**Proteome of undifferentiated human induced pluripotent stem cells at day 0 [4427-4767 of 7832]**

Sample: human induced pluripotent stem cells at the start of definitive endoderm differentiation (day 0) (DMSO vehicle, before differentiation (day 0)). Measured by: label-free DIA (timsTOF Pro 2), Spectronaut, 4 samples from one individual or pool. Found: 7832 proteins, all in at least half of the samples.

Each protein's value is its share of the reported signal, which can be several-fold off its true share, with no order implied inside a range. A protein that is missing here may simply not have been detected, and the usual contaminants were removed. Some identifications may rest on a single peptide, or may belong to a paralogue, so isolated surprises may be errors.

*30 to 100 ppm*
gene	accession	description
ABCB8	Q9NUT2	Mitochondrial potassium channel ATP-binding subunit
ACSS3	Q9H6R3	Acyl-CoA synthetase short-chain family member 3, mitochondrial
ALG12	Q9BV10	Dol-P-Man:Man(7)GlcNAc(2)-PP-Dol alpha-1,6-mannosyltransferase
ALG6	Q9Y672	Dolichyl pyrophosphate Man9GlcNAc2 alpha-1,3-glucosyltransferase
AMACR	Q9UHK6	Alpha-methylacyl-CoA racemase
AP3S2	P59780	AP-3 complex subunit sigma-2
ARHGAP26	Q9UNA1	Rho GTPase-activating protein 26
ARHGEF10L	Q9HCE6	Rho guanine nucleotide exchange factor 10-like protein
ATN1	P54259	Atrophin-1
BAG3	O95817	BAG family molecular chaperone regulator 3
BNIP3	Q12983	BCL2/adenovirus E1B 19 kDa protein-interacting protein 3
C2CD5	Q86YS7	C2 domain-containing protein 5
CAMKK2	Q96RR4	Calcium/calmodulin-dependent protein kinase kinase 2
CAVIN1	Q6NZI2	Caveolae-associated protein 1
CBLL1	Q75N03	E3 ubiquitin-protein ligase Hakai
CCDC106	Q9BWC9	Coiled-coil domain-containing protein 106
CCDC88A	Q3V6T2	Girdin
CD200	P41217	OX-2 membrane glycoprotein
CDA	P32320	Cytidine deaminase
CDCP1	Q9H5V8	CUB domain-containing protein 1
CDK6	Q00534	Cyclin-dependent kinase 6
CENATAC	Q86UT8	Centrosomal AT-AC splicing factor
CHUK	O15111	Inhibitor of nuclear factor kappa-B kinase subunit alpha
CLCN7	P51798	H(+)/Cl(-) exchange transporter 7
COASY	Q13057	Bifunctional coenzyme A synthase
COIL	P38432	Coilin
COL4A2	P08572	Collagen alpha-2(IV) chain
COMMD3	Q9UBI1	COMM domain-containing protein 3
COX15	Q7KZN9	Heme A synthase COX15
CPNE2	Q96FN4	Copine-2
CROCC	Q5TZA2	Rootletin
CRTC2	Q53ET0	CREB-regulated transcription coactivator 2
CRYZL1	O95825	Quinone oxidoreductase-like protein 1
DBR1	Q9UK59	Lariat debranching enzyme
DDX59	Q5T1V6	Probable ATP-dependent RNA helicase DDX59
DERL2	Q9GZP9	Derlin-2
DHPS	P49366	Deoxyhypusine synthase
DHRS13	Q6UX07	Dehydrogenase/reductase SDR family member 13
DLG3	Q92796	Disks large homolog 3
DMD	P11532	Dystrophin
DSC2	Q02487	Desmocollin-2
DTNBP1	Q96EV8	Dysbindin
EEF1A2	Q05639	Elongation factor 1-alpha 2
EPB41L5	Q9HCM4	Band 4.1-like protein 5
ERI1	Q8IV48	3'-5' exoribonuclease 1
ETHE1	O95571	Persulfide dioxygenase ETHE1, mitochondrial
EXOC3	O60645	Exocyst complex component 3
EXOC5	O00471	Exocyst complex component 5
FABP7	O15540	Fatty acid-binding protein, brain
FAM111B	Q6SJ93	Serine protease FAM111B
FAM120B	Q96EK7	Constitutive coactivator of peroxisome proliferator-activated receptor gamma
FAM241B	Q96D05	Protein FAM241B
FARP1	Q9Y4F1	FERM, ARHGEF and pleckstrin domain-containing protein 1
FN3K	Q9H479	Fructosamine-3-kinase
GNB1L	Q9BYB4	Guanine nucleotide-binding protein subunit beta-like protein 1
GPKOW	Q92917	G-patch domain and KOW motifs-containing protein
GTF2H4	Q92759	General transcription factor IIH subunit 4
HELB	Q8NG08	DNA helicase B
HGH1	Q9BTY7	Protein HGH1 homolog
HMGN2	P05204	Non-histone chromosomal protein HMG-17
HOMER1	Q86YM7	Homer protein homolog 1
HTATIP2	Q9BUP3	Protein HTATIP2
IER3IP1	Q9Y5U9	Immediate early response 3-interacting protein 1
INTS1	Q8N201	Integrator complex subunit 1
ISY1	Q9ULR0	Pre-mRNA-splicing factor ISY1 homolog
KDM1B	Q8NB78	Lysine-specific histone demethylase 2
KDM3A	Q9Y4C1	Lysine-specific demethylase 3A
KIAA0930	Q6ICG6	Uncharacterized protein KIAA0930
KIAA1217	Q5T5P2	Sickle tail protein homolog
KIAA2013	Q8IYS2	Uncharacterized protein KIAA2013
KIF14	Q15058	Kinesin-like protein KIF14
KLC4	Q9NSK0	Kinesin light chain 4
KLHL14	Q9P2G3	Kelch-like protein 14
L3HYPDH	Q96EM0	Trans-3-hydroxy-L-proline dehydratase
LARGE2	Q8N3Y3	Xylosyl- and glucuronyltransferase LARGE2
LRATD2	Q96KN1	Protein LRATD2
MAGED4	Q96JG8	Melanoma-associated antigen D4
MAIP1	Q8WWC4	m-AAA protease-interacting protein 1, mitochondrial
MANEA	Q5SRI9	Glycoprotein endo-alpha-1,2-mannosidase
METTL16	Q86W50	RNA N(6)-adenosine-methyltransferase METTL16
METTL2A	Q96IZ6	tRNA N(3)-cytidine methyltransferase METTL2A
MIER1	Q8N108	Mesoderm induction early response protein 1
MIS18A	Q9NYP9	Protein Mis18-alpha
MPV17L2	Q567V2	Mpv17-like protein 2
MRGBP	Q9NV56	MRG/MORF4L-binding protein
MRPL27	Q9P0M9	Large ribosomal subunit protein bL27m
MRPL47	Q9HD33	Large ribosomal subunit protein uL29m
MTMR1	Q13613	Phosphatidylinositol-3-phosphate phosphatase MTMR1
MYO1D	O94832	Unconventional myosin-Id
NAA20	P61599	N-alpha-acetyltransferase 20
NBAS	A2RRP1	NBAS subunit of NRZ tethering complex
NFXL1	Q6ZNB6	NF-X1-type zinc finger protein NFXL1
NIBAN1	Q9BZQ8	Protein Niban 1
NKRF	O15226	NF-kappa-B-repressing factor
NOS1AP	O75052	Carboxyl-terminal PDZ ligand of neuronal nitric oxide synthase protein
NR2C1	P13056	Nuclear receptor subfamily 2 group C member 1
NSMCE4A	Q9NXX6	Non-structural maintenance of chromosomes element 4 homolog A
OIP5	O43482	Protein Mis18-beta
OLFM2	O95897	Noelin-2
OVCA2	Q8WZ82	Esterase OVCA2
OXA1L	Q15070	Mitochondrial inner membrane protein OXA1L
PALM3	A6NDB9	Paralemmin-3
PDZD11	Q5EBL8	PDZ domain-containing protein 11
PIK3R2	O00459	Phosphatidylinositol 3-kinase regulatory subunit beta
PIP4P2	Q8N4L2	Type 2 phosphatidylinositol 4,5-bisphosphate 4-phosphatase
PLEKHA2	Q9HB19	Pleckstrin homology domain-containing family A member 2
PLPP6	Q8IY26	Polyisoprenoid diphosphate/phosphate phosphohydrolase PLPP6
POLR3D	P05423	DNA-directed RNA polymerase III subunit RPC4
PPDPF	Q9H3Y8	Pancreatic progenitor cell differentiation and proliferation factor
PPIC	P45877	Peptidyl-prolyl cis-trans isomerase C
PPP1R18	Q6NYC8	Phostensin
PREX1	Q8TCU6	Phosphatidylinositol 3,4,5-trisphosphate-dependent Rac exchanger 1 protein
PRKAA1	Q13131	5'-AMP-activated protein kinase catalytic subunit alpha-1
PSRC1	Q6PGN9	Proline/serine-rich coiled-coil protein 1
RAB22A	Q9UL26	Ras-related protein Rab-22A
RAB5IF	Q9BUV8	GEL complex subunit OPTI
RB1	P06400	Retinoblastoma-associated protein
RBIS	Q8N0T1	Ribosomal biogenesis factor
RBM47	A0AV96	RNA-binding protein 47
RBM5	P52756	RNA-binding protein 5
REEP6	Q96HR9	Receptor expression-enhancing protein 6
RIOX2	Q8IUF8	Ribosomal oxygenase 2
RIPK2	O43353	Receptor-interacting serine/threonine-protein kinase 2
RNF5	Q99942	E3 ubiquitin-protein ligase RNF5
ROCK1	Q13464	Rho-associated protein kinase 1
RPRD2	Q5VT52	Regulation of nuclear pre-mRNA domain-containing protein 2
RTL8C	A6ZKI3	Retrotransposon Gag-like protein 8C
SCAF11	Q99590	Protein SCAF11
SDHC	Q99643	Succinate dehydrogenase cytochrome b560 subunit, mitochondrial
SEMA4B	Q9NPR2	Semaphorin-4B
SGO1	Q5FBB7	Shugoshin 1
SHTN1	A0MZ66	Shootin-1
SLC25A15	Q9Y619	Mitochondrial ornithine transporter 1
SLC25A17	O43808	Peroxisomal membrane protein PMP34
SLC37A4	O43826	Glucose-6-phosphate exchanger SLC37A4
SLC4A7	Q9Y6M7	Sodium bicarbonate cotransporter 3
SMYD3	Q9H7B4	Histone-lysine N-methyltransferase SMYD3
SPPL2B	Q8TCT7	Signal peptide peptidase-like 2B
TAF12	Q16514	Transcription initiation factor TFIID subunit 12
TAF6L	Q9Y6J9	TAF6-like RNA polymerase II p300/CBP-associated factor-associated factor 65 kDa subunit 6L
TARBP2	Q15633	RISC-loading complex subunit TARBP2
TLK1	Q9UKI8	Serine/threonine-protein kinase tousled-like 1
TM9SF1	O15321	Transmembrane 9 superfamily member 1
TMED3	Q9Y3Q3	Transmembrane emp24 domain-containing protein 3
TMEM177	Q53S58	Transmembrane protein 177
TNKS2	Q9H2K2	Poly [ADP-ribose] polymerase tankyrase-2
TOP3A	Q13472	DNA topoisomerase 3-alpha
TRAPPC1	Q9Y5R8	Trafficking protein particle complex subunit 1
TRAPPC9	Q96Q05	Trafficking protein particle complex subunit 9
TRMT1L	Q7Z2T5	tRNA (guanine(27)-N(2))-dimethyltransferase
TRPT1	Q86TN4	tRNA 2'-phosphotransferase 1
TSPAN9	O75954	Tetraspanin-9
TTC9	Q92623	Tetratricopeptide repeat protein 9A
TUT1	Q9H6E5	Speckle targeted PIP5K1A-regulated poly(A) polymerase
UBAP1	Q9NZ09	Ubiquitin-associated protein 1
UBL5	Q9BZL1	Ubiquitin-like protein 5
UGGT2	Q9NYU1	UDP-glucose:glycoprotein glucosyltransferase 2
USP46	P62068	Ubiquitin carboxyl-terminal hydrolase 46
WIPI2	Q9Y4P8	WD repeat domain phosphoinositide-interacting protein 2
WNK2	Q9Y3S1	Serine/threonine-protein kinase WNK2
XRCC3	O43542	DNA repair protein XRCC3
ZBTB9	Q96C00	Zinc finger and BTB domain-containing protein 9
ZDHHC17	Q8IUH5	Palmitoyltransferase ZDHHC17
ZNF121	P58317	Zinc finger protein 121
ZNF598	Q86UK7	E3 ubiquitin-protein ligase ZNF598
ZNF813	Q6ZN06	Zinc finger protein 813
ZNF93	P35789	Zinc finger protein 93
ZWINT	O95229	Outer kinetochore KNL1 complex subunit ZWINT

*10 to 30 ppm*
symbol	protein_id	description
ABCC4	O15439	ATP-binding cassette sub-family C member 4
ACAD10	Q6JQN1	Acyl-CoA dehydrogenase family member 10
ACAD8	Q9UKU7	Isobutyryl-CoA dehydrogenase, mitochondrial
ACSS2	Q9NR19	Acetyl-coenzyme A synthetase, cytoplasmic
ADGRL2	O95490	Adhesion G protein-coupled receptor L2
AGAP3	Q96P47	Arf-GAP with GTPase, ANK repeat and PH domain-containing protein 3
AKAP8L	Q9ULX6	A-kinase anchor protein 8-like
ANAPC5	Q9UJX4	Anaphase-promoting complex subunit 5
ANGEL2	Q5VTE6	Protein angel homolog 2
ARHGEF16	Q5VV41	Rho guanine nucleotide exchange factor 16
ARMC8	Q8IUR7	Armadillo repeat-containing protein 8
ARMC9	Q7Z3E5	LisH domain-containing protein ARMC9
ASAP2	O43150	Arf-GAP with SH3 domain, ANK repeat and PH domain-containing protein 2
ASDURF	L0R819	ASNSD1 upstream open reading frame protein
ATR	Q13535	Serine/threonine-protein kinase ATR
AUTS2	Q8WXX7	Autism susceptibility gene 2 protein
BARD1	Q99728	BRCA1-associated RING domain protein 1
BLVRB	P30043	Flavin reductase (NADPH)
BORCS6	Q96GS4	BLOC-1-related complex subunit 6
BUD13	Q9BRD0	BUD13 homolog
CAND2	O75155	Cullin-associated NEDD8-dissociated protein 2
CCNYL1	Q8N7R7	Cyclin-Y-like protein 1
CFL2	Q9Y281	Cofilin-2
CGAS	Q8N884	Cyclic GMP-AMP synthase
CHKA	P35790	Choline kinase alpha
CHM	P24386	Rab proteins geranylgeranyltransferase component A 1
CNEP1R1	Q8N9A8	Nuclear envelope phosphatase-regulatory subunit 1
CNNM2	Q9H8M5	Metal transporter CNNM2
COL6A1	P12109	Collagen alpha-1(VI) chain
COMMD6	Q7Z4G1	COMM domain-containing protein 6
COX6A1	P12074	Cytochrome c oxidase subunit 6A1, mitochondrial
CRAT	P43155	Carnitine O-acetyltransferase
CRYGD	P07320	Gamma-crystallin D
CTSV	O60911	Cathepsin L2
CUSTOS	Q96C57	Protein CUSTOS
CWC15	Q9P013	Spliceosome-associated protein CWC15 homolog
DENND10	Q8TCE6	DENN domain-containing protein 10
DHX33	Q9H6R0	ATP-dependent RNA helicase DHX33
DIAPH2	O60879	Protein diaphanous homolog 2
DIP2B	Q9P265	Disco-interacting protein 2 homolog B
DLGAP4	Q9Y2H0	Disks large-associated protein 4
DMAP1	Q9NPF5	DNA methyltransferase 1-associated protein 1
DOCK1	Q14185	Dedicator of cytokinesis protein 1
DPH6	Q7L8W6	Diphthine--ammonia ligase
DYRK1A	Q13627	Dual specificity tyrosine-phosphorylation-regulated kinase 1A
ECD	O95905	Protein ecdysoneless homolog
EZH2	Q15910	Histone-lysine N-methyltransferase EZH2
FAHD1	Q6P587	Oxaloacetate tautomerase FAHD1, mitochondrial
FAIM	Q9NVQ4	Fas apoptotic inhibitory molecule 1
FAM120C	Q9NX05	Constitutive coactivator of PPAR-gamma-like protein 2
FAM210A	Q96ND0	Protein FAM210A
FBXL19	Q6PCT2	F-box/LRR-repeat protein 19
FBXO22	Q8NEZ5	F-box only protein 22
FNIP2	Q9P278	Folliculin-interacting protein 2
GABRB3	P28472	Gamma-aminobutyric acid receptor subunit beta-3
GIGYF1	O75420	GRB10-interacting GYF protein 1
GLB1L	Q6UWU2	Beta-galactosidase-1-like protein
GLE1	Q53GS7	mRNA export factor GLE1
HAUS4	Q9H6D7	HAUS augmin-like complex subunit 4
HTT	P42858	Huntingtin
IFT56	A0AVF1	Intraflagellar transport protein 56
IFT74	Q96LB3	Intraflagellar transport protein 74 homolog
IGF1R	P08069	Insulin-like growth factor 1 receptor
IKBIP	Q70UQ0	Inhibitor of nuclear factor kappa-B kinase-interacting protein
INPP4A	Q96PE3	Inositol polyphosphate-4-phosphatase type I A
INTS6	Q9UL03	Integrator complex subunit 6
KCTD2	Q14681	BTB/POZ domain-containing protein KCTD2
KDM4A	O75164	Lysine-specific demethylase 4A
KIF13B	Q9NQT8	Kinesin-like protein KIF13B
KIF15	Q9NS87	Kinesin-like protein KIF15
LRCH2	Q5VUJ6	Leucine-rich repeat and calponin homology domain-containing protein 2
LSM14A	Q8ND56	Protein LSM14 homolog A
LSM7	Q9UK45	U6 snRNA-associated Sm-like protein LSm7
MAD2L1BP	Q15013	MAD2L1-binding protein
MAEA	Q7L5Y9	E3 ubiquitin-protein transferase MAEA
MAPK10	P53779	Mitogen-activated protein kinase 10
MARK2	Q7KZI7	Serine/threonine-protein kinase MARK2
MED23	Q9ULK4	Mediator of RNA polymerase II transcription subunit 23
MED8	Q96G25	Mediator of RNA polymerase II transcription subunit 8
METTL3	Q86U44	N(6)-adenosine-methyltransferase catalytic subunit METTL3
MIDEAS	Q6PJG2	Mitotic deacetylase-associated SANT domain protein
MIF4GD	A9UHW6	MIF4G domain-containing protein
MPDZ	O75970	Multiple PDZ domain protein
MPRIP	Q6WCQ1	Myosin phosphatase Rho-interacting protein
MRPL44	Q9H9J2	Large ribosomal subunit protein mL44
MRPS14	O60783	Small ribosomal subunit protein uS14m
MRPS17	Q9Y2R5	Small ribosomal subunit protein uS17m
MRS2	Q9HD23	Magnesium transporter MRS2 homolog, mitochondrial
MTARC1	Q5VT66	Mitochondrial amidoxime-reducing component 1
MTRR	Q9UBK8	Methionine synthase reductase
MYD88	Q99836	Myeloid differentiation primary response protein MyD88
MYO5B	Q9ULV0	Unconventional myosin-Vb
NAF1	Q96HR8	H/ACA ribonucleoprotein complex non-core subunit NAF1
NAPG	Q99747	Gamma-soluble NSF attachment protein
NFRKB	Q6P4R8	Nuclear factor related to kappa-B-binding protein
NKTR	P30414	NK-tumor recognition protein
NR2C2AP	Q86WQ0	Nuclear receptor 2C2-associated protein
NSUN5P2	Q63ZY6	Putative methyltransferase NSUN5C
NUDT12	Q9BQG2	NAD-capped RNA hydrolase NUDT12
OCRL	Q01968	Inositol polyphosphate 5-phosphatase OCRL
PACSIN1	Q9BY11	Protein kinase C and casein kinase substrate in neurons protein 1
PCNT	O95613	Pericentrin
PDCD7	Q8N8D1	Programmed cell death protein 7
PDP2	Q9P2J9	[Pyruvate dehydrogenase [acetyl-transferring]]-phosphatase 2, mitochondrial
PML	P29590	Protein PML
POLE3	Q9NRF9	DNA polymerase epsilon subunit 3
PPCDC	Q96CD2	Phosphopantothenoylcysteine decarboxylase
PPIL3	Q9H2H8	Peptidyl-prolyl cis-trans isomerase-like 3
PPP2CB	P62714	Serine/threonine-protein phosphatase 2A catalytic subunit beta isoform
PRR14L	Q5THK1	Protein PRR14L
PTPN14	Q15678	Tyrosine-protein phosphatase non-receptor type 14
PTPRA	P18433	Receptor-type tyrosine-protein phosphatase alpha
PTPRK	Q15262	Receptor-type tyrosine-protein phosphatase kappa
PTPRM	P28827	Receptor-type tyrosine-protein phosphatase mu
QSER1	Q2KHR3	Glutamine and serine-rich protein 1
RAB15	P59190	Ras-related protein Rab-15
RAB9A	P51151	Ras-related protein Rab-9A
RAD51	Q06609	DNA repair protein RAD51 homolog 1
RAD54L2	Q9Y4B4	Helicase ARIP4
RAF1	P04049	RAF proto-oncogene serine/threonine-protein kinase
RNF10	Q8N5U6	E3 ubiquitin-protein ligase RNF10
RNF167	Q9H6Y7	E3 ubiquitin-protein ligase RNF167
RPA3	P35244	Replication protein A 14 kDa subunit
RPL37	P61927	Large ribosomal subunit protein eL37
RPUSD2	Q8IZ73	Pseudouridylate synthase RPUSD2
RREB1	Q92766	Ras-responsive element-binding protein 1
RRP36	Q96EU6	Ribosomal RNA processing protein 36 homolog
RTF2	Q9BY42	Replication termination factor 2
RWDD4	Q6NW29	RWD domain-containing protein 4
SALL1	Q9NSC2	Sal-like protein 1
SDF2	Q99470	Stromal cell-derived factor 2
SDF4	Q9BRK5	45 kDa calcium-binding protein
SELENOT	P62341	Thioredoxin reductase-like selenoprotein T
SLC35F2	Q8IXU6	Solute carrier family 35 member F2
SLC9A1	P19634	Sodium/hydrogen exchanger 1
SMAP2	Q8WU79	Stromal membrane-associated protein 2
SNX15	Q9NRS6	Sorting nexin-15
SNX18	Q96RF0	Sorting nexin-18
SPC24	Q8NBT2	Kinetochore protein Spc24
SPINDOC	Q9BUA3	Spindlin interactor and repressor of chromatin-binding protein
STARD3NL	O95772	STARD3 N-terminal-like protein
STBD1	O95210	Starch-binding domain-containing protein 1
STK38	Q15208	Serine/threonine-protein kinase 38
STON1	Q9Y6Q2	Stonin-1
TAF9	Q16594	Transcription initiation factor TFIID subunit 9
TANGO6	Q9C0B7	Transport and Golgi organization protein 6 homolog
TCEAL5/TCEAL3	Q5H9L2	Transcription elongation factor A protein-like 5
TEAD4	Q15561	Transcriptional enhancer factor TEF-3
THAP11	Q96EK4	THAP domain-containing protein 11
THNSL1	Q8IYQ7	Threonine synthase-like 1
TM7SF2	O76062	Delta(14)-sterol reductase TM7SF2
TMEM123	Q8N131	Porimin
TMEM70	Q9BUB7	Transmembrane protein 70, mitochondrial
TNKS	O95271	Poly [ADP-ribose] polymerase tankyrase-1
TTI1	O43156	TELO2-interacting protein 1 homolog
TWF1	Q12792	Twinfilin-1
UBP1	Q9NZI7	Upstream-binding protein 1
UBTD1	Q9HAC8	Ubiquitin domain-containing protein 1
UQCRH	P07919	Cytochrome b-c1 complex subunit 6, mitochondrial
VAMP3	Q15836	Vesicle-associated membrane protein 3
VIPAS39	Q9H9C1	Spermatogenesis-defective protein 39 homolog
VPS45	Q9NRW7	Vacuolar protein sorting-associated protein 45
VPS8	Q8N3P4	Vacuolar protein sorting-associated protein 8 homolog
WDR11	Q9BZH6	WD repeat-containing protein 11
WDR41	Q9HAD4	WD repeat-containing protein 41
ZBTB3	Q9H5J0	Zinc finger and BTB domain-containing protein 3
ZIC5	Q96T25	Zinc finger protein ZIC 5
ZNF268	Q14587	Zinc finger protein 268
ZNF516	Q92618	Zinc finger protein 516
ZNF608	Q9ULD9	Zinc finger protein 608
ZNF649	Q9BS31	Zinc finger protein 649
ZNHIT2	Q9UHR6	Zinc finger HIT domain-containing protein 2
ZNHIT6	Q9NWK9	Box C/D snoRNA protein 1